ZPS1, Protein ZPS1 in Saccharomyces cerevisiae

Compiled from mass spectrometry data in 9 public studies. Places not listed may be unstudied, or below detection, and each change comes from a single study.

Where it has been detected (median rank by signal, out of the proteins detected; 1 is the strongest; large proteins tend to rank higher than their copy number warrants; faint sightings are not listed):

- meiotic cells — no. 1700 of 2600 (1 study)

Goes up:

- 10 h vs 0 h in sporulation medium [diploid SK1 budding yeast cells]: 2.2-fold (n=3)
- 4 h at 37 °C vs 25 °C, wild type [BY4741 yeast cells grown in glycerol medium]: quantified only in WT 37C (n=4)
- ethanol vs glucose as carbon source, wild type [Saccharomyces cerevisiae cells]: 11-fold (n=4)
- glucose starvation in SC medium for 20 h vs exponential growth in glucose medium [haploid Saccharomyces cerevisiae cells grown in SCD medium]: 2.1-fold (n=4)

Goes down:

- nitrogen limitation (C/N 30) vs carbon limitation [Saccharomyces cerevisiae chemostat cultures at dilution rate 0.2 per hour]: 12-fold (n=2)
- nitrogen limitation (C/N 50) vs carbon limitation [Saccharomyces cerevisiae chemostat cultures at dilution rate 0.2 per hour]: 9.9-fold (n=2)
- nitrogen limitation (C/N 115) vs carbon limitation [Saccharomyces cerevisiae chemostat cultures at dilution rate 0.2 per hour]: 9.9-fold (n=2)
- PMR1 deletion vs wild type [Saccharomyces cerevisiae cells grown on synthetic minimal glucose medium for 24 h]: 1.5-fold (n=3)
- oleate vs glucose as carbon source [whole cells of Saccharomyces cerevisiae strain BY4741]: 4-fold (n=4)
- prior heat shock vs no heat shock, 1 h glucose starvation with antimycin A [haploid Saccharomyces cerevisiae cells grown in SCD medium]: 2.5-fold (n=4)

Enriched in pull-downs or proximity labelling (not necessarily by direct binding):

- Hsp78-GFP pull-down vs control pull-down, both in rho0 cells [anti-GFP pull-downs from Saccharomyces cerevisiae rho0 cells lacking mitochondrial DNA grown in galactose medium]: 2.4-fold (n=4)